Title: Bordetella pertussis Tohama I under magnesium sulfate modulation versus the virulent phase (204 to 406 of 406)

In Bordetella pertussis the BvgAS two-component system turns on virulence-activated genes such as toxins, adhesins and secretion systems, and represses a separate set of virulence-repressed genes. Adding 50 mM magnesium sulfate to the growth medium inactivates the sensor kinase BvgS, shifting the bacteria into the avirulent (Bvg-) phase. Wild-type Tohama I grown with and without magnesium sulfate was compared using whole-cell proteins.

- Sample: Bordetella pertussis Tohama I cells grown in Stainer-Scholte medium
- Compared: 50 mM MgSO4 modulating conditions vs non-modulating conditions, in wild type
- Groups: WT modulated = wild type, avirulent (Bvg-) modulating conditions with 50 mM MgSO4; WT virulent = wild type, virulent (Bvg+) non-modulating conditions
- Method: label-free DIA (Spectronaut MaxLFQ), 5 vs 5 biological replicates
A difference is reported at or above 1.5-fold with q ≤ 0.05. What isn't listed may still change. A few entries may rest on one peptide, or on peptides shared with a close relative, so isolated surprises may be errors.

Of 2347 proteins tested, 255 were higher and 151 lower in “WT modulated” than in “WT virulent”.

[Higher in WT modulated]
- Metallo-beta-lactamase family protein (BP0442) — 2.6×
- Citrate synthase (prpC) — 2.6×
- N-formylglutamate deformylase (BP2725) — 2.6×
- Decarboxylase (BP3498) — 2.6×
- LysR-family transcriptional regulator (BP1925) — 2.6×
- Probable acyl-CoA dehydrogenase (BP0653) — 2.6×
- LysR-family transcriptional regulator (BP0752) — 2.6×
- Glycosyltranferase (BP3147) — 2.6×
- Probable ATP-binding protein YbiT (BP1706) — 2.5×
- Protease (degQ) — 2.5×
- Exported protein (BP3088) — 2.5×
- Uncharacterized protein (BP1313) — 2.5×
- Enolase (eno) — 2.5×
- Probable acetyltransferase (bplB) — 2.5×
- Uncharacterized protein (BP0638) — 2.4×
- LysR-family transcriptional regulator (BP2857) — 2.4×
- Dihydrodipicolinate synthase (BP0644) — 2.4×
- Probable acyl-CoA dehydrogenase (BP0652) — 2.4×
- DUF924 family protein (BP1771) — 2.4×
- Phospholipase A1 (BP0878) — 2.3×
- Endonuclease/exonuclease/phosphatase family protein (BP0710) — 2.3×
- IclR-family regulatory protein (BP2655) — 2.3×
- Lipoprotein (BP0017) — 2.3×
- Alcohol dehydrogenase (BP2864) — 2.3×
- LysR-family transcriptional regulator (BP0936) — 2.3×
- Glyceraldehyde-3-phosphate dehydrogenase (gap) — 2.3×
- Lipopolysaccharide biosynthesis protein (bplC) — 2.2×
- CENP-V/GFA domain-containing protein (BP2134) — 2.2×
- Exported protein (BP3867) — 2.2×
- Probable GntR-family transcriptional regulator (BP3156) — 2.2×
- Cell division protein FtsL (ftsL) — 2.2×
- Urease accessory protein UreD (ureD) — 2.2×
- DUF2817 domain-containing protein (BP2869) — 2.2×
- Probable LysR-family transcriptional regulator (BP1820) — 2.2×
- AsnC-family transcriptional regulator (BP2981) — 2.2×
- Uncharacterized protein (BP2487) — 2.2×
- Membrane protein (BP3729) — 2.2×
- LysR-family transcriptional regulator (BP3255) — 2.1×
- Probable glycosyltransferase (BP3151) — 2.1×
- Probable short-chain dehydrogenase (BP1222) — 2.1×
- Amidohydrolase 3 domain-containing protein (BP2617) — 2.1×
- Histidine-specific methyltransferase SAM-dependent domain-containing protein (BP3515) — 2.1×
- LysR-family transcriptional regulator (BP1168) — 2.1×
- Branched-chain amino acid ABC transporter, permease protein (BP0620) — 2.1×
- PhoP regulatory network protein YrbL (BP3672) — 2.1×
- Probable membrane efflux protein (BP2620) — 2.1×
- Urease accessory protein UreE (ureE) — 2.1×
- Segregation and condensation protein A (scpA) — 2.1×
- Exported protein (BP2647) — 2.1×
- Glycosyltransferase (BP3144) — 2.1×
- DNA-binding protein (BP1662) — 2.1×
- Probable oxidoreductase (bplA) — 2×
- Chaperonin GroEL (groEL) — 2×
- Probable ABC transporter, permease protein (BP0725) — 2×
- Pyridoxal phosphate biosynthetic protein (pdxA) — 2×
- Thiamine pyrimidine synthase (BP0593) — 2×
- Quercetin 2,3-dioxygenase (BP1600) — 2×
- ArsR-family transcriptional regulator (BP2145) — 2×
- Probable amidase (BP0722) — 2×
- Ornithine cyclodeaminase (BP1505) — 2×
- Ribbon-helix-helix domain-containing protein (BP1543) — 2×
- Membrane protein (BP0162) — 2×
- Oxidoreductase (BP3244) — 2×
- Co-chaperonin GroES (groES) — 2×
- Pyruvate dehydrogenase E1 component (aceE) — 1.9×
- 3-hydroxybutyryl-CoA dehydrogenase (BP0217) — 1.9×
- LysR-family transcriptional regulator (BP2152) — 1.9×
- Exported protein (BP1192) — 1.9×
- VOC domain-containing protein (BP2972) — 1.9×
- Long-chain-fatty-acid--CoA ligase (fadD) — 1.9×
- Bifunctional protein GlmU (glmU) — 1.9×
- Transposase (BP1711) — 1.9×
- Acetyltransferase component of pyruvate dehydrogenase complex (aceF) — 1.9×
- UDP-N-acetylglucosamine 2-epimerase (bplD) — 1.9×
- DJ-1/PfpI domain-containing protein (BP0064) — 1.9×
- Aminotransferase (BP3685) — 1.9×
- Molybdenum cofactor biosynthesis protein B (moaB) — 1.9×
- Glycosyltransferase (BP3145) — 1.9×
- Probable glycosyl transferase (bplE) — 1.8×
- Iron-sulfur protein (BP2804) — 1.8×
- Carboxymethylenebutenolidase (BP1256) — 1.8×
- Peptidyl-prolyl cis-trans isomerase (fkpB) — 1.8×
- Lipoprotein (BP0177) — 1.8×
- Exported protein (BP1766) — 1.8×
- Exported protein (BP3219) — 1.8×
- Ubiquinol-cytochrome c reductase iron-sulfur subunit (petA) — 1.8×
- Phosphoglycerate kinase (pgk) — 1.8×
- YbhB/YbcL family Raf kinase inhibitor-like protein (BP2953) — 1.8×
- Exported protein, conserved (BP2839) — 1.8×
- Probable acyl-CoA dehydrogenase (BP1445) — 1.8×
- Cell division protein FtsB (ftsB) — 1.8×
- phosphoglycolate phosphatase (BP0941) — 1.8×
- Chromate reductase (BP1563) — 1.8×
- Exported protein (BP1358) — 1.8×
- 4,5-dihydroxyphthalate decarboxylase (BP0683) — 1.8×
- Succinate-semialdehyde dehydrogenase [NADP+] (gabD) — 1.8×
- RNA pyrophosphohydrolase (rppH) — 1.8×
- Fructose-1,6-bisphosphate aldolase (fba) — 1.8×
- Glycosyltransferase (BP3143) — 1.8×
- Oxidoreductase (BP3010) — 1.7×
- Reductase (BP1347) — 1.7×
- GntR-family transcriptional regulator (BP2061) — 1.7×
- S-formylglutathione hydrolase (BP3750) — 1.7×
- Tresponse regulator protein (risA) — 1.7×
- Lipopolysaccharide biosynthesis protein (bplF) — 1.7×
- DUF1428 family protein (BP2150) — 1.7×
- Lipoprotein (BP2919) — 1.7×
- asparagine synthase (glutamine-hydrolyzing) (BP3146) — 1.7×
- Probable LysR family transcriptional regulator (BP1614) — 1.7×
- Probable ABC transporter, ATP-binding protein (BP0723) — 1.7×
- Cell division protein FtsQ (ftsQ) — 1.7×
- Exported protein (BP0817) — 1.7×
- 2-methylaconitate cis-trans isomerase PrpF (BP2370) — 1.7×
- Glycosyl transferase (bplH) — 1.7×
- ArsR-family transcriptional regulator (BP2946) — 1.7×
- LysR-family transcriptional regulator (BP2416) — 1.7×
- Dihydrolipoyl dehydrogenase (lpdA) — 1.7×
- Probable glutathione S-transferase (BP0519) — 1.7×
- Pseudouridine synthase (rluC) — 1.6×
- D-amino acid dehydrogenase small subunit (dadA) — 1.6×
- FAD-dependent oxidoreductase 2 FAD-binding domain-containing protein (BP2648) — 1.6×
- Ferredoxin (BP3582) — 1.6×
- Exported protein (BP2534) — 1.6×
- Exported protein (BP0114) — 1.6×
- TetR-family transcriptional regulator (BP3710) — 1.6×
- LysR family regulatory protein (BP3457) — 1.6×
- Exported protein (BP0183) — 1.6×
- Urease subunit alpha (ureC) — 1.6×
- S-(hydroxymethyl)glutathione dehydrogenase (adhI) — 1.6×
- L-2,4-diaminobutyric acid acetyltransferase (ectA) — 1.6×
- Fructose-1,6-bisphosphatase class 1 (fbp) — 1.6×
- DUF3318 domain-containing protein (BP1059) — 1.6×
- Probable aldehyde dehydrogenase (BP0465) — 1.6×
- enoyl-CoA hydratase (BP3277) — 1.6×
- HTH marR-type domain-containing protein (BP1894) — 1.6×
- Anhydro-N-acetylmuramic acid kinase (anmK) — 1.6×
- Heat-inducible transcription repressor HrcA (hrcA) — 1.6×
- 3-methylmercaptopropionyl-CoA dehydrogenase (BP0964) — 1.6×
- Exported protein (BP2535) — 1.5×
- Septum site-determining protein MinD (minD) — 1.5×
- DNA polymerase IV (dinP) — 1.5×
- Exported protein (BP0173) — 1.5×
- Aminopeptidase N (pepN) — 1.5×
- Molybdopterin adenylyltransferase (mog) — 1.5×
- Arginase (BP1531) — 1.5×
- Acetyltransferase (BP3524) — 1.5×
- 2Fe-2S ferredoxin (fdx) — 1.5×
- Exported protein (BP0682) — 1.5×
- AsnC-family transcriptional regulator (BP1749) — 1.5×
- Glyoxalase-like domain-containing protein (BP2863) — 1.5×
- Isoprenyl transferase (uppS) — 1.5×
- SPOR domain-containing protein (BP1413) — 1.5×
- ABC transport ATP-binding subunit (BP3339) — 1.5×

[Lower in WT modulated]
- Lipoprotein (BP0516) — 1.9×
- Glutathione transport system permease protein GsiD (BP2394) — 1.9×
- Membrane protein (BP3522) — 1.9×
- Glutamate uptake regulatory protein (grp) — 1.8×
- Glutathione import ATP-binding protein GsiA (BP2397) — 1.8×
- Membrane protein (BP0469) — 1.8×
- LysR-family regulatory protein (BP2520) — 1.8×
- Conserved inner membrane protein (BP3396) — 1.8×
- Conserved hypothetical integral membrane protein (BP2284) — 1.8×
- Membrane protein (BP3651) — 1.8×
- Xanthine/uracil family permease (BP2269) — 1.8×
- ABC transporter periplasmic amino acid-binding protein (BP3831) — 1.8×
- Cytochrome c asssembly protein (BP3652) — 1.8×
- Protoheme IX farnesyltransferase (ctaB) — 1.8×
- Acetyltransferase (BP0213) — 1.7×
- Exported protein (BP0452) — 1.7×
- Membrane protein (BP1546) — 1.7×
- 4-hydroxybenzoate octaprenyltransferase (ubiA) — 1.7×
- Extracellular solute-binding protein (BP1983) — 1.7×
- Oligopeptide transport system permease protein (BP1984) — 1.7×
- Cytochrome D ubiquinol oxidase subunit I (cydA) — 1.7×
- GTPase Obg (obg) — 1.7×
- Membrane protein (BP0338) — 1.7×
- Autotransporter (bapA) — 1.7×
- ABC transporter, ATP-binding protein (BP3757) — 1.7×
- Membrane protein (BP0855) — 1.7×
- ADP-dependent (S)-NAD(P)H-hydrate dehydratase (nnrD) — 1.7×
- Exported protein (BP3402) — 1.7×
- Intermembrane phospholipid transport system permease protein MlaE (BP3758) — 1.6×
- Oligopeptide transport integral membrane protein (BP1985) — 1.6×
- ATP-dependent DNA helicase Rep (rep) — 1.6×
- LPS-assembly protein LptD (lptD) — 1.6×
- Tol-Pal system protein TolB (tolB) — 1.6×
- GntR-family transcription regulator (BP0356) — 1.6×
- Membrane protein (BP1973) — 1.6×
- GntR-family transcriptional regulator (BP1319) — 1.6×
- L-lactate dehydrogenase (ldh) — 1.6×
- Probable MerR-family transcriptional regulator (BP3110) — 1.6×
- Putative pterin-4-alpha-carbinolamine dehydratase (BP3325) — 1.6×
- Branched-chain amino acid transport permease (BP3574) — 1.6×
- Ribonucleoside-diphosphate reductase subunit beta (nrdB) — 1.6×
- Iron-sulfur binding protein (BP1470) — 1.6×
- Amidase (BP3321) — 1.5×
- Chaperone protein HtpG (htpG) — 1.5×
- N-acetylmuramoyl-L-alanine amidase AmiC (amiC) — 1.5×
- Cystathionine beta-lyase (metC) — 1.5×
- Probable transcriptional regulator (BP0533) — 1.5×
- Probable ATP-binding component of ABC transporter (BP0262) — 1.5×
- ABC transporter, ATP-binding protein (BP1986) — 1.5×
- NADH-quinone oxidoreductase subunit J (nuoJ) — 1.5×